Title: Caenorhabditis elegans let-611 DNA-directed RNA polymerase III subunit RPC3

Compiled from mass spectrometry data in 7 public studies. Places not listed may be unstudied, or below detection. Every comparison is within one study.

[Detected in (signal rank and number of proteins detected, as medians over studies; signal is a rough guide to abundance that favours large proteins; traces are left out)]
  young adult  #1800 of 5200 (2 studies, 1100 to 2600)
  gonad  #1300 of 2500 (1 study)
  whole animal  #2800 of 5500 (2 studies, 2600 to 3000)
  whole organism  #3400 of 5300 (1 study)

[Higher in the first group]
  ncl-1 RNAi vs control RNAi at adult day 6 — whole adult Caenorhabditis elegans worms fed E. coli HT115 — 1.5x (n=5)
  ncl-1 RNAi vs control RNAi at adult day 12 — whole adult Caenorhabditis elegans worms fed E. coli HT115 — 1.7x (n=5)

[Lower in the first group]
  adult day 12 vs adult day 2, both control RNAi — whole adult Caenorhabditis elegans worms fed E. coli HT115 — 1.5x (n=5)

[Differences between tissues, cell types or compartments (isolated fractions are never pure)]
  gonad vs intestine, tissue pooled from five worms — Caenorhabditis elegans — quantified only in gonad, 5 worms (n=4)